**ATP13A3 – Polyamine-transporting ATPase 13A3, Homo sapiens (entries 1 to 170 of 341)**

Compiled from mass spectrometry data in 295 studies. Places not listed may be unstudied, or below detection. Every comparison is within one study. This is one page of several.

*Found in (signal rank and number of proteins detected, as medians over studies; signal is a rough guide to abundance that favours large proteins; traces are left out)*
- soleus muscle	rank 360 of 5800 (1 study)
- AsPC-1 cells	rank 570 of 6700 (1 study)
- RCC4 cells	rank 1000 of 6300 (1 study)
- THP-1 macrophages (Homo sapiens with Vaccinia virus)	rank 1700 of 7200 (1 study)
- proximal tubular epithelial cells	rank 1800 of 6400 (1 study)
- THP-1 macrophages	rank 1700 of 4900 (3 studies, 1700 to 3100)
- Hs 578T cells	rank 1900 of 5800 (1 study)
- valve interstitial cells	rank 2200 of 7600 (1 study)
- hepatic stellate cells	rank 2100 of 6400 (1 study)
- COR-L24 cells	rank 2500 of 8500 (1 study)
- HT-1080 cells	rank 2500 of 8500 (2 studies, 1700 to 3400)
- Calu-3 cells (Homo sapiens with Severe acute respiratory syndrome coronavirus 2)	rank 2400 of 7400 (2 studies, 2200 to 2600)
- Calu-3 cells	rank 2400 of 7400 (1 study)
- ARPE-19 cells	rank 2700 of 8300 (1 study)
- PEO1 cells	rank 2500 of 6300 (1 study)
- SU.86.86 cells	rank 2800 of 7900 (1 study)
- monocyte-derived macrophages	rank 2400 of 5800 (5 studies, 1600 to 3200)
- cardiac organoids	rank 2600 of 6600 (1 study)
- liver spheroids	rank 2500 of 5900 (1 study)
- kidney tubular epithelial cells	rank 3100 of 9200 (1 study)
- Caco-2 cells	rank 2800 of 7400 (1 study)
- monocytes	rank 1800 of 3000 (1 study)
- NUGC-4 cells	rank 1600 of 2300 (1 study)
- Caco-2 cells (Homo sapiens with Severe acute respiratory syndrome coronavirus 2)	rank 2900 of 7400 (1 study)
- renal proximal tubular epithelial cells (Homo sapiens with BK polyomavirus)	rank 2900 of 7500 (1 study)
- aortic smooth muscle cells	rank 2500 of 5300 (1 study)
- kidney	rank 2700 of 6400 (1 study)
- SK-MEL-239 cells	rank 2300 of 4700 (1 study)
- gastric cancer cell lines	rank 3000 of 7500 (1 study)
- renal proximal tubular epithelial cells	rank 3000 of 7500 (1 study)
- 1321N1 cells	rank 3700 of 11000 (1 study)
- Flp-In T-REx 293 cells	rank 3300 of 8300 (1 study)
- iPSC-derived microglia	rank 2900 of 6500 (1 study)
- OV231 cells	rank 3100 of 7200 (1 study)
- MelJuSo cells	rank 3000 of 6700 (1 study)
- D283 Med cells	rank 3700 of 9600 (1 study)
- coronary artery smooth muscle cells	rank 2300 of 3800 (1 study)
- urothelial cells (Homo sapiens with BK polyomavirus)	rank 3300 of 7500 (1 study)
- MDA-MB-231 cells	rank 3400 of 8000 (6 studies, 2800 to 6300)
- urothelial cells	rank 3300 of 7500 (1 study)
- HK-2 cells	rank 2700 of 4600 (2 studies, 2200 to 3300)
- SK-MEL-28 cells	rank 4200 of 11000 (1 study)
- cholangiocytes	rank 3500 of 7500 (1 study)
- OPM-2 cells	rank 3600 of 8100 (1 study)
- A673 cells	rank 3200 of 6300 (1 study)
- MM.1S cells	rank 3700 of 8300 (1 study)
- A549 cells	rank 3500 of 7500 (3 studies, 3300 to 5200)
- foreskin fibroblasts	rank 3500 of 7200 (1 study)
- BT-20 cells	rank 3700 of 8100 (1 study)
- HL-60 cells	rank 3200 of 5900 (1 study)
- HEK293T cells	rank 3700 of 7800 (3 studies, 2700 to 5600)
- NCI-H660 cells	rank 4100 of 9500 (1 study)
- SCaBER cells	rank 3100 of 5400 (1 study)
- N/TERT-1 keratinocytes	rank 3500 of 6900 (1 study)
- iPSC-derived astrocytes	rank 3300 of 6000 (2 studies, 2500 to 4200)
- kidney tubules	rank 3000 of 5000 (1 study)
- retinal pigment epithelium	rank 3600 of 7100 (1 study)
- DKFZ-BT66 cells	rank 3300 of 5700 (1 study)
- PC-3 cells	rank 4100 of 9000 (1 study)
- placenta barrier model	rank 3600 of 7000 (1 study)
- HT-29 cells	rank 4100 of 9100 (3 studies, 4000 to 6500)
- mesenchymal stem cells	rank 3600 of 6900 (2 studies, 2900 to 4400)
- MFM223 and MDA-MB-231 cells	rank 3600 of 6900 (1 study)
- A431 cells	rank 3900 of 8000 (2 studies, 3000 to 4800)
- SW480 cells	rank 4000 of 8500 (3 studies, 4000 to 4400)
- dermal fibroblasts	rank 3700 of 7200 (2 studies, 3200 to 4200)
- hTERT RPE-1 cells	rank 3900 of 7800 (2 studies, 3500 to 4200)
- bladder cancer cell lines	rank 3100 of 4900 (1 study)
- THP-1 cells	rank 3200 of 5300 (4 studies, 2200 to 4500)
- Panc-1 cells	rank 3600 of 6600 (3 studies, 3500 to 5400)
- JJN-3 cells	rank 4100 of 8400 (1 study)
- HUVEC	rank 3300 of 5400 (2 studies, 2200 to 4400)
- CD8+ CAR-T cells	rank 3600 of 6400 (1 study)
- NCI-H292 cells	rank 3500 of 6000 (1 study)
- 22Rv1 cells	rank 3900 of 7300 (1 study)
- fibroblasts (Homo sapiens with Murine respirovirus)	rank 3900 of 7300 (1 study)
- Ishikawa cells	rank 3800 of 6800 (1 study)
- A549 cells (Homo sapiens with Influenza A virus)	rank 4300 of 8600 (1 study)
- H1299 cells	rank 4000 of 7500 (2 studies, 3700 to 4300)
- 1BR3-hTERT cells	rank 4000 of 7400 (1 study)
- KBM-7 cells	rank 4000 of 7500 (1 study)
- MOLT-4 cells	rank 3600 of 6100 (1 study)
- NCI-H1568 cells	rank 3900 of 7200 (1 study)
- EGI-1 cells	rank 3600 of 5800 (1 study)
- Huh7 cells	rank 4600 of 9800 (3 studies, 3600 to 4800)
- LS180 cells	rank 4900 of 11000 (1 study)
- aortic endothelial cells	rank 4400 of 8600 (1 study)
- blood outgrowth endothelial cells	rank 4300 of 8300 (1 study)
- U-87 MG cells	rank 4200 of 7900 (2 studies, 3400 to 5000)
- osteoblasts	rank 4000 of 7100 (1 study)
- HMy2.C1R cells	rank 4200 of 7700 (1 study)
- KM12 cells	rank 3900 of 6700 (1 study)
- fibroblasts	rank 4100 of 7500 (2 studies, 4000 to 4300)
- SH-SY5Y cells	rank 4400 of 8400 (5 studies, 1000 to 6600)
- GAMG cells	rank 4000 of 7000 (2 studies, 3000 to 5000)
- HCT116 cells	rank 4100 of 7400 (11 studies, middle half 3400 to 4800)
- LX-2 cells	rank 4100 of 7300 (2 studies, 3700 to 4600)
- liver	rank 3500 of 5300 (4 studies, 1400 to 5500)
- SNU-423 cells	rank 3900 of 6600 (1 study)
- SW620 cells	rank 4100 of 7200 (2 studies, 4000 to 4200)
- bone marrow mesenchymal stem cells	rank 3600 of 5500 (2 studies, 2700 to 4500)
- KYSE-270 cells	rank 4400 of 8300 (1 study)
- OVCAR-3 cells	rank 4600 of 8700 (2 studies, 2700 to 6400)
- OCI-Ly1 cells	rank 4400 of 7900 (1 study)
- pancreatic cancer cells	rank 3800 of 5900 (2 studies, 2300 to 5300)
- CD4+ T cells	rank 4400 of 7700 (2 studies, 3400 to 5300)
- GP2d cells	rank 3900 of 6200 (1 study)
- NCI-H929 cells	rank 4600 of 8500 (1 study)
- A-498 cells	rank 4300 of 7400 (1 study)
- gingival fibroblasts (Homo sapiens with Human alphaherpesvirus 1)	rank 3600 of 5200 (1 study)
- K562 cells	rank 3800 of 5800 (5 studies, 3100 to 5200)
- TIG-3 cells	rank 4100 of 6700 (1 study)
- sperm	rank 4200 of 6800 (2 studies, 2700 to 5600)
- QBI-293 cells	rank 4200 of 7000 (1 study)
- U2OS cells	rank 4300 of 7300 (6 studies, 2700 to 6900)
- OECM-1 cells	rank 4100 of 6700 (1 study)
- Jurkat cells	rank 4500 of 7700 (1 study)
- A375 cells	rank 4800 of 9000 (1 study)
- SaOS-2 cells	rank 4300 of 7000 (1 study)
- A549 cells (Homo sapiens with Human adenovirus C serotype 5)	rank 3800 of 5600 (1 study)
- prostate cancer cells	rank 5000 of 9600 (1 study)
- jejunal mucosa	rank 4100 of 6400 (1 study)
- RKO cells	rank 4300 of 7000 (3 studies, 2900 to 4600)
- induced pluripotent stem cells	rank 4500 of 7600 (4 studies, 3400 to 5900)
- MDA-MB-468 cells	rank 5400 of 11000 (1 study)
- SW1463 cells	rank 4800 of 8600 (1 study)
- HCCLM3 cells	rank 4000 of 5800 (1 study)
- microglia	rank 4400 of 7200 (1 study)
- LNCaP cells	rank 4900 of 8800 (1 study)
- colorectal cancer organoids	rank 4100 of 6200 (1 study)
- cancer-associated fibroblasts	rank 4300 of 6700 (2 studies, 3700 to 4900)
- NALM-6 cells	rank 4800 of 8100 (1 study)
- SK-MEL-2 cells	rank 4300 of 6600 (1 study)
- T47D cells	rank 4200 of 6400 (2 studies, 3700 to 4700)
- Ewing sarcoma cells	rank 4500 of 7300 (1 study)
- TEX cells	rank 4400 of 6800 (1 study)
- LP-1 cells	rank 4800 of 8100 (1 study)
- ovarian clear cell carcinoma cells	rank 4200 of 6100 (1 study)
- iPSC-derived macrophages	rank 4500 of 7200 (2 studies, 3300 to 5800)
- MCF7 cells	rank 4700 of 7800 (5 studies, 4200 to 4900)
- HEK293 cells	rank 4900 of 8200 (10 studies, middle half 4100 to 5000)
- HaCaT cells (Homo sapiens with Human alphaherpesvirus 1)	rank 4400 of 6600 (1 study)
- NB1 cells	rank 5000 of 8300 (2 studies, 3800 to 6200)
- glioma stem cells	rank 5000 of 8500 (2 studies, 4300 to 5800)
- glioblastoma cells	rank 5100 of 8700 (2 studies, 4800 to 5400)
- OV81.2 cells	rank 4700 of 7200 (1 study)
- cultured breast cell line	rank 4600 of 6900 (1 study)
- IMR-90 cells	rank 4800 of 7500 (1 study)
- MV4-11 cells	rank 5000 of 8100 (2 studies, 3900 to 6100)
- iPSC-derived cardiomyocytes	rank 5200 of 8500 (2 studies, 4000 to 6400)
- PSN1 cells	rank 5300 of 8900 (1 study)
- osteosarcoma cells	rank 4700 of 7100 (1 study)
- WM239A cells	rank 4800 of 7100 (1 study)
- Ramos cells	rank 4600 of 6600 (1 study)
- MIA PaCa-2 cells	rank 4700 of 7000 (3 studies, 3100 to 5100)
- SNU-C5 cells	rank 5100 of 8000 (1 study)
- SEM cells	rank 5100 of 8100 (1 study)
- LM2 cells	rank 4900 of 7400 (1 study)
- HAP1 cells	rank 5100 of 7800 (4 studies, 2900 to 6000)
- BE(2)-C cells	rank 5000 of 7400 (1 study)
- trophectoderm-like cells	rank 5400 of 8600 (1 study)
- LS1034 cells	rank 5200 of 7900 (1 study)
- liver endothelial cells	rank 5400 of 8400 (1 study)
- MCF7 and T47D cells	rank 5000 of 7400 (1 study)
- giant cell tumor of bone cells	rank 4900 of 7000 (1 study)
- SNU-C5 cells (Homo sapiens with Escherichia coli)	rank 5600 of 9100 (1 study)
- embryonic stem cells	rank 5700 of 9200 (2 studies, 4600 to 6700)
- HEK293 Flp-In cells	rank 5400 of 8400 (1 study)
- HFFF-TERT fibroblasts (Homo sapiens with human cytomegalovirus)	rank 5100 of 7300 (1 study)
- embryoid bodies	rank 5800 of 9500 (1 study)